KTN1 (Kinectin 1) in Macaca mulatta

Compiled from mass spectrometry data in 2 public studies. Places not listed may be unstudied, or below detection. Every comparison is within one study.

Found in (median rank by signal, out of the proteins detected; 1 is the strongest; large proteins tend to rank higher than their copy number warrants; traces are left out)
adrenal gland: rank 700 of 7100 (1 study)
pituitary gland: rank 1200 of 7200 (1 study)
thyroid gland: rank 1300 of 5000 (1 study)
uterus: rank 1300 of 4800 (1 study)
spleen: rank 1800 of 6400 (1 study)
aortic arch: rank 1600 of 4800 (1 study)
skin of back: rank 1700 of 5300 (1 study)
cecum: rank 1900 of 6500 (1 study)
stomach: rank 2000 of 6600 (1 study)
fallopian tube: rank 1900 of 6400 (1 study)
liver: rank 1700 of 4900 (1 study)
pancreas: rank 1900 of 5300 (1 study)
ovary: rank 1800 of 4400 (1 study)
hypothalamus: rank 2300 of 6100 (1 study)
carotid artery: rank 2000 of 4500 (1 study)
facial skin: rank 1800 of 3400 (1 study)
kidney: rank 2400 of 5900 (1 study)
thymus: rank 2800 of 6800 (1 study)
ileocecum: rank 2600 of 5300 (1 study)
lung: rank 2900 of 6200 (1 study)
frontal pole: rank 3100 of 6000 (1 study)
superior temporal gyrus: rank 3400 of 6000 (1 study)
hippocampus: rank 3400 of 5800 (1 study)
supramarginal gyrus: rank 3600 of 6200 (1 study)
duodenum: rank 3800 of 5900 (1 study)

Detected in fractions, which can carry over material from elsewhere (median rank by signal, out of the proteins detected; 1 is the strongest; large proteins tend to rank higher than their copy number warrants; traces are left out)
prefrontal cortex, heat-stable fraction: rank 150 of 1200 (1 study)